# Beclin 1 knockout versus wild type in mouse fetal liver stem and progenitor cells at E14.5

Beclin 1 (Becn1) was deleted throughout the blood system of mouse embryos by crossing a floxed Becn1 allele to Vav-iCre. Lin-Sca1+c-Kit+ stem and progenitor cells were then sorted from fetal livers at embryonic day 14.5 and compared with wild-type cells by label-free proteomics. Beclin 1 is best known as an autophagy-initiating protein. Loss of it in these embryos leads to stem cell exhaustion and inflammation-biased blood formation, which the study attributes not to loss of autophagy but to release of STAT3 and induction of ISG15.

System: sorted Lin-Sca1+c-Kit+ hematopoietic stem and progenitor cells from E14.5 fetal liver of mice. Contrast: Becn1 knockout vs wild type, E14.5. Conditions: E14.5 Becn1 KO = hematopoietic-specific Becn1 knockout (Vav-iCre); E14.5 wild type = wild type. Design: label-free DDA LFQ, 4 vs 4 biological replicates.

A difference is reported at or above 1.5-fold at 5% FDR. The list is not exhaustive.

Of 3355 proteins compared, 4 were higher and 6 lower in “E14.5 Becn1 KO” than in “E14.5 wild type”.

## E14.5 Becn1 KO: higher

| gene name | protein | fold change | same direction in |
| --- | --- | --- | --- |
| Isg15 | Ubiquitin-like protein ISG15 | 25x | 4/4 |
| Cmpk2 | UMP-CMP kinase 2, mitochondrial | 8x | 4/4 |
| Parp9 | Protein mono-ADP-ribosyltransferase PARP9 | 7.7x | 4/4 |
| Agfg1 | Arf-GAP domain and FG repeat-containing protein 1 | 3x | 4/4 |

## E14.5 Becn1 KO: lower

| gene name | protein | fold change | same direction in |
| --- | --- | --- | --- |
| Serpinh1 | Serpin H1 | 18x | 4/4 |
| Bclaf1 | Bcl-2-associated transcription factor 1 | 13x | 4/4 |
| Ctsb | Cathepsin B | 6.7x | 4/4 |
| Hbb-bh1 | Hemoglobin subunit beta-H1 | 6.6x | 3/3 |
| Gps1 | COP9 signalosome complex subunit 1 | 4.6x | 4/4 |
| Anxa5 | Annexin A5 | 2.7x | 4/4 |

ISG15, Cmpk2 and Parp9 are all interferon-stimulated genes, and their rise fits an activated innate immune and interferon response. Cathepsin B is lower in the knockout. The drop in the embryonic globin Hbb-bh1 may reflect fewer contaminating primitive erythroid cells rather than a change within the progenitors.